## Chlorocebus sabaeus LRWD1, Leucine rich repeats and WD repeat domain containing 1

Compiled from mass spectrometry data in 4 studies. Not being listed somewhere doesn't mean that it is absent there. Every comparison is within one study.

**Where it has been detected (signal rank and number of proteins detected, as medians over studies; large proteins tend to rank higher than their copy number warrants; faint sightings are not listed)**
* Vero E6 cells — rank 1800 of 5100 (2 studies, 1300 to 2200)
* Vero E6 cells (Chlorocebus sabaeus with Severe acute respiratory syndrome coronavirus 2) — rank 1800 of 4400 (3 studies, 1200 to 2700)
* COS-7 cells — rank 2500 of 7900 (1 study)